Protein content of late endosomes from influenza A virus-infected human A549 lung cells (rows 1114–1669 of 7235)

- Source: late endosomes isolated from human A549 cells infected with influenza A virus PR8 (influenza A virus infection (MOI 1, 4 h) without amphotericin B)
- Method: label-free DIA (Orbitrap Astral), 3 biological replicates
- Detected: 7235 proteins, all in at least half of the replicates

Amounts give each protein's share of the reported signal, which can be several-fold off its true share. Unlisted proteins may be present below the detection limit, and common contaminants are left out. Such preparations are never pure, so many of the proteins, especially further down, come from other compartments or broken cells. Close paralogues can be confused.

Gene	Name	Amount (ppm)
LAMB1	Laminin subunit beta-1	110
DNAJC10	DnaJ homolog subfamily C member 10	110
CCDC22	Coiled-coil domain-containing protein 22	110
TSN	Translin	110
CRYZ	Quinone oxidoreductase	110
ARCN1	Coatomer subunit delta	110
GHITM	Growth hormone-inducible transmembrane protein	110
OSBPL9	Oxysterol-binding protein-related protein 9	110
CAND1	Cullin-associated NEDD8-dissociated protein 1	110
NTRK3	NT-3 growth factor receptor	110
YIPF6	Protein YIPF6	110
POF1B	Protein POF1B	110
FAM177A1	Protein FAM177A1	110
MT-CO2	Cytochrome c oxidase subunit 2	110
SRRM2	Serine/arginine repetitive matrix protein 2	110
TLR3	Toll-like receptor 3	110
LMAN2L	VIP36-like protein	110
SLC19A1	Reduced folate transporter	110
PSMB7	Proteasome subunit beta type-7	110
TOM1	Target of Myb1 membrane trafficking protein	110
PLIN3	Perilipin-3	110
PNPLA6	Patatin-like phospholipase domain-containing protein 6	110
PARP4	Protein mono-ADP-ribosyltransferase PARP4	110
STRAP	Serine-threonine kinase receptor-associated protein	110
EIF5	Eukaryotic translation initiation factor 5	110
FRRS1	Ferric-chelate reductase 1	110
ATP13A3	Polyamine-transporting ATPase 13A3	110
KARS1	Lysine--tRNA ligase	110
CYP2S1	Cytochrome P450 2S1	110
CACYBP	Calcyclin-binding protein	110
KPNA2	Importin subunit alpha-1	110
CLCN3	H(+)/Cl(-) exchange transporter 3	100
GPR137B	Integral membrane protein GPR137B	100
TP53I3	Quinone oxidoreductase PIG3	100
LPCAT3	Lysophospholipid acyltransferase 5	100
TJP1	Tight junction protein 1	100
PHB2	Prohibitin-2	100
ABCA2	ATP-binding cassette sub-family A member 2	100
PSEN2	Presenilin-2	100
ABHD12	Lysophosphatidylserine lipase ABHD12	100
SYNJ2BP	Synaptojanin-2-binding protein	100
SLC27A4	Long-chain fatty acid transport protein 4	100
COLGALT1	Procollagen galactosyltransferase 1	100
TRAM1	Translocating chain-associated membrane protein 1	100
MAP1LC3B2/MAP1LC3B	Microtubule-associated protein 1 light chain 3 beta 2	100
GPR107	Protein GPR107	100
SMC4	Structural maintenance of chromosomes protein 4	100
PRNP	Major prion protein	100
PLAU	Urokinase-type plasminogen activator	100
LRRC59	Leucine-rich repeat-containing protein 59	100
HK1	Hexokinase-1	100
ANXA11	Annexin A11	100
TMEM167A	Protein kish-A	100
RHOC	Rho-related GTP-binding protein RhoC	100
SLC20A1	Sodium-dependent phosphate transporter 1	100
PLSCR1	Phospholipid scramblase 1	100
CEP170B	Centrosomal protein of 170 kDa protein B	100
SLC4A7	Sodium bicarbonate cotransporter 3	100
HARS1	Histidine--tRNA ligase, cytoplasmic	100
TWF1	Twinfilin-1	100
GNG5	Guanine nucleotide-binding protein G(I)/G(S)/G(O) subunit gamma-5	100
IPO7	Importin-7	100
ST3GAL4	CMP-N-acetylneuraminate-beta-galactosamide-alpha-2,3-sialyltransferase 4	100
PALS1	Protein PALS1	100
VPS37C	Vacuolar protein sorting-associated protein 37C	100
SPP1	Osteopontin	100
SMPDL3A	Cyclic GMP-AMP phosphodiesterase SMPDL3A	100
COMMD10	COMM domain-containing protein 10	100
CLINT1	Clathrin interactor 1	100
TOM1L1	TOM1-like protein 1	100
CYBA	Cytochrome b-245 light chain	100
YIPF5	Protein YIPF5	100
GOLGA4	Golgin subfamily A member 4	100
DIP2B	Disco-interacting protein 2 homolog B	99
COL6A1	Collagen alpha-1(VI) chain	99
VPS35	Vacuolar protein sorting-associated protein 35	99
KLK11	Kallikrein-11	99
RAD23B	UV excision repair protein RAD23 homolog B	99
RETSAT	All-trans-retinol 13,14-reductase	99
ARL6IP5	PRA1 family protein 3	99
PREP	Prolyl endopeptidase	99
PPP1CA	Serine/threonine-protein phosphatase PP1-alpha catalytic subunit	99
SEC61A1	Protein transport protein Sec61 subunit alpha isoform 1	99
PYGB	Glycogen phosphorylase, brain form	98
TMEM87B	Transmembrane protein 87B	98
SSBP1	Single-stranded DNA-binding protein, mitochondrial	98
TMED2	Transmembrane emp24 domain-containing protein 2	98
BAIAP2L1	BAR/IMD domain-containing adapter protein 2-like 1	98
SLC35A1	CMP-sialic acid transporter	98
ILF3	Interleukin enhancer-binding factor 3	98
MGST3	Glutathione S-transferase 3, mitochondrial	98
SF3B2	Splicing factor 3B subunit 2	98
CYFIP1	Cytoplasmic FMR1-interacting protein 1	98
EIF2S3	Eukaryotic translation initiation factor 2 subunit 3	98
GART	Trifunctional purine biosynthetic protein adenosine-3	98
PGLS	6-phosphogluconolactonase	98
CDK1	Cyclin-dependent kinase 1	98
COPA	Coatomer subunit alpha	98
DCUN1D3	DCN1-like protein 3	97
ALDH2	Aldehyde dehydrogenase, mitochondrial	97
TOR1A	Torsin-1A	97
PTPN11	Tyrosine-protein phosphatase non-receptor type 11	97
SEC61B	Protein transport protein Sec61 subunit beta	97
MAP4	Microtubule-associated protein 4	97
TAPBP	Tapasin	97
MGRN1	E3 ubiquitin-protein ligase MGRN1	96
PLXNA1	Plexin-A1	96
PGM1	Phosphoglucomutase-1	96
NACA	Nascent polypeptide-associated complex subunit alpha, muscle-specific form	96
FADS2	Acyl-CoA 6-desaturase	96
KIRREL1	Kin of IRRE-like protein 1	96
PSMD11	26S proteasome non-ATPase regulatory subunit 11	96
OSBPL11	Oxysterol-binding protein-related protein 11	96
BORCS6	BLOC-1-related complex subunit 6	96
SLC39A10	Zinc transporter ZIP10	96
RPL15	Large ribosomal subunit protein eL15	95
PSMD3	26S proteasome non-ATPase regulatory subunit 3	95
JAK1	Tyrosine-protein kinase JAK1	95
WDR91	WD repeat-containing protein 91	95
TPCN1	Two pore channel protein 1	95
CADM1	Cell adhesion molecule 1	94
VPS18	Vacuolar protein sorting-associated protein 18 homolog	94
BORCS8	BLOC-1-related complex subunit 8	94
SPAG9	C-Jun-amino-terminal kinase-interacting protein 4	94
CALM1/CALM2/CALM3	Calmodulin-1	93
SF3B3	Splicing factor 3B subunit 3	93
LSG1	Large subunit GTPase 1 homolog	93
PTPRK	Receptor-type tyrosine-protein phosphatase kappa	93
CCDC93	Coiled-coil domain-containing protein 93	93
SH3BGRL	Adapter SH3BGRL	93
RPS23	Small ribosomal subunit protein uS12	93
GALNT1	Polypeptide N-acetylgalactosaminyltransferase 1	93
TNFAIP2	Tumor necrosis factor alpha-induced protein 2	93
GARS1	Glycine--tRNA ligase	92
AGRN	Agrin	92
AGPAT2	1-acyl-sn-glycerol-3-phosphate acyltransferase beta	92
SH3GL1	Endophilin-A2	92
ADCY3	Adenylate cyclase type 3	92
B4GALT5	Beta-1,4-galactosyltransferase 5	92
CBR1	Carbonyl reductase [NADPH] 1	92
CALCOCO2	Calcium-binding and coiled-coil domain-containing protein 2	92
SERPINE1	Plasminogen activator inhibitor 1	91
SLC7A2	Cationic amino acid transporter 2	91
GLT8D1	Glycosyltransferase 8 domain-containing protein 1	91
IDH2	Isocitrate dehydrogenase [NADP], mitochondrial	91
COL18A1	Collagen alpha-1(XVIII) chain	91
YWHAH	14-3-3 protein eta	91
GDI1	Rab GDP dissociation inhibitor alpha	91
TMEM43	Transmembrane protein 43	91
NUMB	Protein numb homolog	90
EIF3K	Eukaryotic translation initiation factor 3 subunit K	90
FRMD8	FERM domain-containing protein 8	90
GM2A	Ganglioside GM2 activator	90
ETFB	Electron transfer flavoprotein subunit beta	90
PLOD1	Procollagen-lysine,2-oxoglutarate 5-dioxygenase 1	90
HAL	Histidine ammonia-lyase	90
NCLN	BOS complex subunit NCLN	90
RPS13	Small ribosomal subunit protein uS15	90
UBQLN1	Ubiquilin-1	90
CHMP3	Charged multivesicular body protein 3	90
CAPN1	Calpain-1 catalytic subunit	90
EIF4H	Eukaryotic translation initiation factor 4H	90
AP1S1	AP-1 complex subunit sigma-1A	89
EVA1A	Protein eva-1 homolog A	89
GDAP2	Ganglioside-induced differentiation-associated protein 2	89
TMEM185B	Transmembrane protein 185B	89
TSPAN15	Tetraspanin-15	89
MACF1	Microtubule-actin cross-linking factor 1, isoforms 1/2/3/4/5	89
RNF213	E3 ubiquitin-protein ligase RNF213	89
AP1M1	AP-1 complex subunit mu-1	89
SLC35C1	GDP-fucose transporter 1	89
SUMF2	Inactive C-alpha-formylglycine-generating enzyme 2	89
CNNM3	Metal transporter CNNM3	89
EMC6	ER membrane protein complex subunit 6	89
RPL31	Large ribosomal subunit protein eL31	89
SSRP1	FACT complex subunit SSRP1	89
CNNM4	Metal transporter CNNM4	88
MLST8	Target of rapamycin complex subunit LST8	88
EIF3E	Eukaryotic translation initiation factor 3 subunit E	88
PPA1	Inorganic pyrophosphatase	88
NUCB1	Nucleobindin-1	88
IPO4	Importin-4	88
CLCN4	H(+)/Cl(-) exchange transporter 4	88
TPT1	Translationally-controlled tumor protein	88
MAPRE1	Microtubule-associated protein RP/EB family member 1	88
UBTF	Nucleolar transcription factor 1	88
NONO	Non-POU domain-containing octamer-binding protein	88
STAT1	Signal transducer and activator of transcription 1-alpha/beta	88
UBE2M	NEDD8-conjugating enzyme Ubc12	88
GALNT12	Polypeptide N-acetylgalactosaminyltransferase 12	88
CAP1	Adenylyl cyclase-associated protein 1	87
CHP1	Calcineurin B homologous protein 1	87
DNAJA1	DnaJ homolog subfamily A member 1	87
TRPM4	Transient receptor potential cation channel subfamily M member 4	87
BCL2L12	Bcl-2-like protein 12	87
C1GALT1	Glycoprotein-N-acetylgalactosamine 3-beta-galactosyltransferase 1	87
DNASE1L1	Deoxyribonuclease-1-like 1	87
BUB3	Mitotic checkpoint protein BUB3	87
TMEM38B	Trimeric intracellular cation channel type B	87
KIF5B	Kinesin-1 heavy chain	87
SCP2	Sterol carrier protein 2	87
ERAP1	Endoplasmic reticulum aminopeptidase 1	87
CCNY	Cyclin-Y	87
PREB	Guanine nucleotide-exchange factor SEC12	87
ATP2A1	Sarcoplasmic/endoplasmic reticulum calcium ATPase 1	87
KCNN4	Intermediate conductance calcium-activated potassium channel protein 4	87
SRSF1	Serine/arginine-rich splicing factor 1	86
GET3	ATPase GET3	86
EEA1	Early endosome antigen 1	86
SLC33A1	Acetyl-coenzyme A transporter 1	86
PHGDH	D-3-phosphoglycerate dehydrogenase	86
PGAM1	Phosphoglycerate mutase 1	86
FLNC	Filamin-C	86
HFE	Hereditary hemochromatosis protein	86
BAG2	BAG family molecular chaperone regulator 2	86
TOP2A	DNA topoisomerase 2-alpha	86
ATP9A	Probable phospholipid-transporting ATPase IIA	86
EHBP1L1	EH domain-binding protein 1-like protein 1	85
LCLAT1	Lysocardiolipin acyltransferase 1	85
KIDINS220	Kinase D-interacting substrate of 220 kDa	85
PAX1	Paired box protein Pax-1	85
EIF3L	Eukaryotic translation initiation factor 3 subunit L	85
PI4KA	Phosphatidylinositol 4-kinase alpha	85
CD58	Lymphocyte function-associated antigen 3	85
SEC24C	Protein transport protein Sec24C	85
CNTNAP3	Contactin-associated protein-like 3	85
RAB43	Ras-related protein Rab-43	85
RAB1B	Ras-related protein Rab-1B	84
METRN	Meteorin	84
HPRT1	Hypoxanthine-guanine phosphoribosyltransferase	84
RPL36	Large ribosomal subunit protein eL36	84
DERL1	Derlin-1	84
WDR11	WD repeat-containing protein 11	84
SPR	Sepiapterin reductase	84
ADSL	Adenylosuccinate lyase	84
HPCAL1	Hippocalcin-like protein 1	84
AGTRAP	Type-1 angiotensin II receptor-associated protein	83
SDC1	Syndecan-1	83
EPRS1	Bifunctional glutamate/proline--tRNA ligase	83
MICAL2	[F-actin]-monooxygenase MICAL2	83
NCS1	Neuronal calcium sensor 1	83
GOT1	Aspartate aminotransferase, cytoplasmic	83
TECR	Very-long-chain enoyl-CoA reductase	83
MCOLN1	Mucolipin-1	83
FADS1	Acyl-CoA (8-3)-desaturase	83
OSBPL8	Oxysterol-binding protein-related protein 8	83
NUP155	Nuclear pore complex protein Nup155	82
MANF	Mesencephalic astrocyte-derived neurotrophic factor	82
LPCAT1	Lysophosphatidylcholine acyltransferase 1	82
ABCE1	ATP-binding cassette sub-family E member 1	82
YBX3	Y-box-binding protein 3	82
MPDZ	Multiple PDZ domain protein	82
TMED3	Transmembrane emp24 domain-containing protein 3	81
BSCL2	Seipin	81
TOR1B	Torsin-1B	81
SUPT16H	FACT complex subunit SPT16	81
UBE2N	Ubiquitin-conjugating enzyme E2 N	81
ATP2C1	Calcium-transporting ATPase type 2C member 1	81
PSMD13	26S proteasome non-ATPase regulatory subunit 13	81
TRIOBP	TRIO and F-actin-binding protein	81
COPE	Coatomer subunit epsilon	81
UBA1	Ubiquitin-like modifier-activating enzyme 1	80
ITM2C	Integral membrane protein 2C	80
DNAJC3	DnaJ homolog subfamily C member 3	80
DERL2	Derlin-2	80
AP3B1	AP-3 complex subunit beta-1	80
COPZ1	Coatomer subunit zeta-1	80
DNAJB11	DnaJ homolog subfamily B member 11	80
PDZD8	PDZ domain-containing protein 8	80
LARS1	Leucine--tRNA ligase, cytoplasmic	80
RO60	RNA-binding protein RO60	80
BAX	Apoptosis regulator BAX	80
MAGT1	Dolichyl-diphosphooligosaccharide--protein glycosyltransferase subunit MAGT1	80
CTBS	Di-N-acetylchitobiase	80
PFKM	ATP-dependent 6-phosphofructokinase, muscle type	79
SQOR	Sulfide:quinone oxidoreductase, mitochondrial	79
TMUB2	Transmembrane and ubiquitin-like domain-containing protein 2	79
Q9UEI6	Polio virus related protein 2, alpha isoform	79
GGCT	Gamma-glutamylcyclotransferase	79
CPM	Carboxypeptidase M	79
AVL9	Late secretory pathway protein AVL9 homolog	79
HGS	Hepatocyte growth factor-regulated tyrosine kinase substrate	79
PSME1	Proteasome activator complex subunit 1	79
PNN	Pinin	79
PBXIP1	Pre-B-cell leukemia transcription factor-interacting protein 1	79
KIAA1033	KIAA1033 protein	79
B4DS67	cDNA FLJ59967	79
XPO1	Exportin-1	79
TBC1D15	TBC1 domain family member 15	79
CORO1C	Coronin-1C	78
SPPL2B	Signal peptide peptidase-like 2B	78
STOML2	Stomatin-like protein 2, mitochondrial	78
G3BP1	Ras GTPase-activating protein-binding protein 1	78
CNPY3	Protein canopy homolog 3	78
TLN1	Talin-1	78
EPS8L2	Epidermal growth factor receptor kinase substrate 8-like protein 2	78
PALM	Paralemmin-1	78
BZW1	eIF5-mimic protein 2	78
UBXN4	UBX domain-containing protein 4	78
FUS	RNA-binding protein FUS	78
ANXA7	Annexin A7	78
EXOC5	Exocyst complex component 5	78
RPS27L	Ribosomal protein eS27-like	78
SEC23IP	SEC23-interacting protein	78
PCNX3	Pecanex-like protein 3	78
PPAT	Amidophosphoribosyltransferase	78
KYNU	Kynureninase	78
BET1L	BET1-like protein	78
PRPF8	Pre-mRNA-processing-splicing factor 8	78
TRAF2	TNF receptor-associated factor 2	78
SNRPB	Small nuclear ribonucleoprotein-associated proteins B and B'	78
TMEM41B	Transmembrane protein 41B	78
NUDC	Nuclear migration protein nudC	78
PFDN1	Prefoldin subunit 1	77
SLK	STE20-like serine/threonine-protein kinase	77
CNTNAP1	Contactin-associated protein 1	77
DYNC1I2	Cytoplasmic dynein 1 intermediate chain 2	77
FAM234A	Protein FAM234A	77
TUSC3	Dolichyl-diphosphooligosaccharide--protein glycosyltransferase subunit TUSC3	77
CYBRD1	Plasma membrane ascorbate-dependent reductase CYBRD1	77
SDC4	Syndecan-4	77
DECR1	2,4-dienoyl-CoA reductase [(3E)-enoyl-CoA-producing], mitochondrial	77
YARS1	Tyrosine--tRNA ligase, cytoplasmic	77
CALD1	Caldesmon	77
ELAVL1	ELAV-like protein 1	77
ARHGAP1	Rho GTPase-activating protein 1	77
TC2N	Tandem C2 domains nuclear protein	77
DARS1	Aspartate--tRNA ligase, cytoplasmic	77
P4HA2	Prolyl 4-hydroxylase subunit alpha-2	77
ATP1A3	Sodium/potassium-transporting ATPase subunit alpha-3	77
TMEM94	Transmembrane protein 94	76
CCT5	T-complex protein 1 subunit epsilon	76
TMEM14C	Transmembrane protein 14C	76
WDFY1	WD repeat and FYVE domain-containing protein 1	76
RRM1	Ribonucleoside-diphosphate reductase large subunit	76
STEAP2	Metalloreductase STEAP2	76
BCAM	Basal cell adhesion molecule	76
TRIM25	E3 ubiquitin/ISG15 ligase TRIM25	76
PRMT5	Protein arginine N-methyltransferase 5	76
TGFB1	Transforming growth factor beta-1 proprotein	76
APCS	Serum amyloid P-component	76
OLA1	Obg-like ATPase 1	76
TLCD1	TLC domain-containing protein 1	76
CAD	Multifunctional protein CAD	76
TTN	Titin	76
SEPTIN2	Septin-2	76
STX3	Syntaxin-3	75
A8K8U3	Calcium-transporting ATPase	75
HMGCS1	Hydroxymethylglutaryl-CoA synthase, cytoplasmic	75
MAT2B	Methionine adenosyltransferase 2 subunit beta	75
ACO1	Cytoplasmic aconitate hydratase	75
ARL13B	ADP-ribosylation factor-like protein 13B	75
SYT1	Synaptotagmin-1	75
RPL27	Large ribosomal subunit protein eL27	75
RPAP3	RNA polymerase II-associated protein 3	75
DNAJC13	DnaJ homolog subfamily C member 13	75
IFI30	Gamma-interferon-inducible lysosomal thiol reductase	75
PPP6C	Serine/threonine-protein phosphatase 6 catalytic subunit	75
COPG1	Coatomer subunit gamma-1	74
ZNF207	BUB3-interacting and GLEBS motif-containing protein ZNF207	74
WDR41	WD repeat-containing protein 41	74
LAMC1	Laminin subunit gamma-1	74
PRDX5	Peroxiredoxin-5, mitochondrial	74
GLUD1	Glutamate dehydrogenase 1, mitochondrial	74
PSMD2	26S proteasome non-ATPase regulatory subunit 2	74
PRKCD	Protein kinase C delta type	74
TRIM32	E3 ubiquitin-protein ligase TRIM32	74
COL6A2	Collagen alpha-2(VI) chain	74
SORD	Sorbitol dehydrogenase	73
IL36G	Interleukin-36 gamma	73
OSBP	Oxysterol-binding protein 1	73
NSDHL	Sterol-4-alpha-carboxylate 3-dehydrogenase, decarboxylating	73
ACSL1	Long-chain-fatty-acid--CoA ligase 1	73
PTGES	Prostaglandin E synthase	73
ANKFY1	Rabankyrin-5	73
PLCXD1	PI-PLC X domain-containing protein 1	73
EFHD2	EF-hand domain-containing protein D2	73
SGCD	Delta-sarcoglycan	73
EIF3A	Eukaryotic translation initiation factor 3 subunit A	73
CD99	CD99 antigen	73
GRB2	Growth factor receptor-bound protein 2	73
PRKCA	Protein kinase C alpha type	73
HINT2	Adenosine 5'-monophosphoramidase HINT2	72
DDR1	Epithelial discoidin domain-containing receptor 1	72
CLN6	Ceroid-lipofuscinosis neuronal protein 6	72
TPST1	Protein-tyrosine sulfotransferase 1	72
IGF2BP1	Insulin-like growth factor 2 mRNA-binding protein 1	72
C4A	Complement C4-A	72
APLP1	Amyloid beta precursor like protein 1	72
CKLF	Chemokine-like factor	72
CLCN6	H(+)/Cl(-) exchange transporter 6	72
PSMD1	26S proteasome non-ATPase regulatory subunit 1	72
RAC3	Ras-related C3 botulinum toxin substrate 3	72
STX12	Syntaxin-12	72
PTPN1	Tyrosine-protein phosphatase non-receptor type 1	72
WBP11	WW domain-binding protein 11	72
RPL18A	Large ribosomal subunit protein eL20	72
SNX1	Sorting nexin-1	72
RAB2B	Ras-related protein Rab-2B	72
HIBADH	3-hydroxyisobutyrate dehydrogenase, mitochondrial	72
FN1	Fibronectin	72
ATP13A1	Endoplasmic reticulum transmembrane helix translocase	72
ACOT13	Acyl-coenzyme A thioesterase 13	71
TGFBR1	TGF-beta receptor type-1	71
RPS17	Small ribosomal subunit protein eS17	71
RHOF	Rho-related GTP-binding protein RhoF	71
HDAC2	Histone deacetylase 2	71
MON1B	Vacuolar fusion protein MON1 homolog B	71
MYG1	MYG1 exonuclease	71
PSMD8	26S proteasome non-ATPase regulatory subunit 8	71
RPL5	Large ribosomal subunit protein uL18	71
TOR4A	Torsin-4A	71
VAMP4	Vesicle-associated membrane protein 4	71
SLC41A2	Solute carrier family 41 member 2	71
VAC14	Protein VAC14 homolog	71
ATP5PO	ATP synthase peripheral stalk subunit OSCP, mitochondrial	71
PSMB8	Proteasome subunit beta type-8	71
POFUT1	GDP-fucose protein O-fucosyltransferase 1	71
GNPDA1	Glucosamine-6-phosphate deaminase 1	71
ARV1	Protein ARV1	71
CCNYL1	Cyclin-Y-like protein 1	71
MEAK7	MTOR-associated protein MEAK7	70
HIF1AN	Hypoxia-inducible factor 1-alpha inhibitor	70
HSPB1	Heat shock protein beta-1	70
ESD	S-formylglutathione hydrolase	70
NCKAP1	Nck-associated protein 1	70
USP8	Ubiquitin carboxyl-terminal hydrolase 8	70
CALCOCO1	Calcium-binding and coiled-coil domain-containing protein 1	70
PCBP2	Poly(rC)-binding protein 2	70
CTNS	Cystinosin	70
ABHD17B	Alpha/beta hydrolase domain-containing protein 17B	70
PTK7	Inactive tyrosine-protein kinase 7	70
SLC25A24	Mitochondrial adenyl nucleotide antiporter SLC25A24	70
NHERF1	Na(+)/H(+) exchange regulatory cofactor NHE-RF1	70
EIF3B	Eukaryotic translation initiation factor 3 subunit B	70
DLD	Dihydrolipoyl dehydrogenase, mitochondrial	70
FDXR	NADPH:adrenodoxin oxidoreductase, mitochondrial	69
MBLAC2	Acyl-coenzyme A thioesterase MBLAC2	69
FUBP1	Far upstream element-binding protein 1	69
MFSD5	Molybdate-anion transporter	69
SFPQ	Splicing factor, proline- and glutamine-rich	69
AK2	Adenylate kinase 2, mitochondrial	69
FMNL2	Formin-like protein 2	69
NAGK	N-acetyl-D-glucosamine kinase	69
VPS4A	Vacuolar protein sorting-associated protein 4A	69
ULBP3	UL16-binding protein 3	69
LOC128706665	Alternative protein MKKS	69
PCMT1	Protein-L-isoaspartate(D-aspartate) O-methyltransferase	69
EIF4G2	Eukaryotic translation initiation factor 4 gamma 2	69
TBCB	Tubulin-folding cofactor B	69
ANXA6	Annexin A6	69
GSTK1	Glutathione S-transferase kappa 1	69
SNAP29	Synaptosomal-associated protein 29	69
NEO1	Neogenin	69
SFT2D2	Vesicle transport protein SFT2B	69
RARS1	Arginine--tRNA ligase, cytoplasmic	68
EIF3F	Eukaryotic translation initiation factor 3 subunit F	68
UFD1	Ubiquitin recognition factor in ER-associated degradation protein 1	68
SGMS1	Phosphatidylcholine:ceramide cholinephosphotransferase 1	68
SKP1	S-phase kinase-associated protein 1	68
UBE2L3	Ubiquitin-conjugating enzyme E2 L3	68
CPT1A	Carnitine O-palmitoyltransferase 1, liver isoform	68
HMGB3	High mobility group protein B3	68
AKAP12	A-kinase anchor protein 12	68
ATP5F1C	ATP synthase F(1) complex subunit gamma, mitochondrial	68
AMIGO2	Amphoterin-induced protein 2	68
EFTUD2	116 kDa U5 small nuclear ribonucleoprotein component	68
PNP	Purine nucleoside phosphorylase	68
USP9X	Ubiquitin carboxyl-terminal hydrolase 9X	68
ADSS2	Adenylosuccinate synthetase isozyme 2	68
TOM1L2	TOM1-like protein 2	67
APEX1	DNA repair nuclease/redox regulator APEX1	67
DNAJB12	DnaJ homolog subfamily B member 12	67
GOLIM4	Golgi integral membrane protein 4	67
MTCH2	Mitochondrial carrier homolog 2	67
RAB39A	Ras-related protein Rab-39A	67
USP24	Ubiquitin carboxyl-terminal hydrolase 24	67
TGFBR2	TGF-beta receptor type-2	67
FHL2	Four and a half LIM domains protein 2	67
NECTIN3	Nectin-3	67
SLC47A1	Multidrug and toxin extrusion protein 1	67
ALG1	Chitobiosyldiphosphodolichol beta-mannosyltransferase	67
KIAA0319L	Dyslexia-associated protein KIAA0319-like protein	67
RBM14	RNA-binding protein 14	67
S100A13	Protein S100-A13	67
GLOD4	Glyoxalase domain-containing protein 4	67
GLO1	Lactoylglutathione lyase	66
ARPC1B	Actin-related protein 2/3 complex subunit 1B	66
IL18	Interleukin-18	66
CAV2	Caveolin-2	66
ACBD3	Golgi resident protein GCP60	66
PACC1	Proton-activated chloride channel	66
SEPTIN7	Septin-7	66
ELOB	Elongin-B	66
ORMDL1	ORM1-like protein 1	66
PIGT	GPI-anchor transamidase component PIGT	66
CAB39	Calcium-binding protein 39	66
SELENBP1	Methanethiol oxidase	66
MITD1	MIT domain-containing protein 1	66
WASHC2C	WASH complex subunit 2C	66
TMTC3	Protein O-mannosyl-transferase TMTC3	66
PPP2R2A	Serine/threonine-protein phosphatase 2A 55 kDa regulatory subunit B alpha isoform	66
FKBP10	Peptidyl-prolyl cis-trans isomerase FKBP10	66
FAT1	Protocadherin Fat 1	66
PGAM2	Phosphoglycerate mutase 2	66
PTPN23	Tyrosine-protein phosphatase non-receptor type 23	66
SDHB	Succinate dehydrogenase [ubiquinone] iron-sulfur subunit, mitochondrial	66
NIBAN2	Protein Niban 2	66
DGKA	Diacylglycerol kinase alpha	65
HS2ST1	Heparan sulfate 2-O-sulfotransferase 1	65
RAB26	Ras-related protein Rab-26	65
MFGE8	Lactadherin	65
TMEM59	Transmembrane protein 59	65
VARS1	Valine--tRNA ligase	65
SRSF7	Serine/arginine-rich splicing factor 7	65
GLRX	Glutaredoxin-1	65
QSOX1	Sulfhydryl oxidase 1	65
HADHB	Trifunctional enzyme subunit beta, mitochondrial	65
FURIN	Furin	65
SNRPGP15/SNRPG	Putative small nuclear ribonucleoprotein G-like protein 15	65
CMIP	C-Maf-inducing protein	65
TMEM97	Sigma intracellular receptor 2	64
TMX2	Thioredoxin-related transmembrane protein 2	64
EIF6	Eukaryotic translation initiation factor 6	64
SLC9A6	Sodium/hydrogen exchanger 6	64
SRSF9	Serine/arginine-rich splicing factor 9	64
PTRH2	Peptidyl-tRNA hydrolase 2, mitochondrial	64
PGAP6	Post-GPI attachment to proteins factor 6	64
STX16	Syntaxin-16	64
AGPAT3	1-acyl-sn-glycerol-3-phosphate acyltransferase gamma	64
LRP1	Prolow-density lipoprotein receptor-related protein 1	64
EXOC4	Exocyst complex component 4	64
XRCC5	X-ray repair cross-complementing protein 5	64
PRPS1	Ribose-phosphate pyrophosphokinase 1	64
PTPRF	Receptor-type tyrosine-protein phosphatase F	64
MYO1E	Unconventional myosin-Ie	64
SLC27A1	Long-chain fatty acid transport protein 1	64
OGN	Mimecan	64
APOL2	Apolipoprotein L2	63
ARRDC3	Arrestin domain-containing protein 3	63
ITGA4	Integrin alpha-4	63
TSPAN14	Tetraspanin-14	63
RGS20	Regulator of G-protein signaling 20	63
SYNCRIP	Heterogeneous nuclear ribonucleoprotein Q	63
HERC2	E3 ubiquitin-protein ligase HERC2	63
SMC2	Structural maintenance of chromosomes protein 2	63
GRN	Progranulin	63
GOPC	Golgi-associated PDZ and coiled-coil motif-containing protein	63
CAPZA2	F-actin-capping protein subunit alpha-2	63
SPHK2	Sphingosine kinase 2	63
EFCAB14	EF-hand calcium-binding domain-containing protein 14	63
EMC2	ER membrane protein complex subunit 2	63
XPOT	Exportin-T	62
GABARAP	Gamma-aminobutyric acid receptor-associated protein	62
PITPNA	Phosphatidylinositol transfer protein alpha isoform	62
SHMT2	Serine hydroxymethyltransferase, mitochondrial	62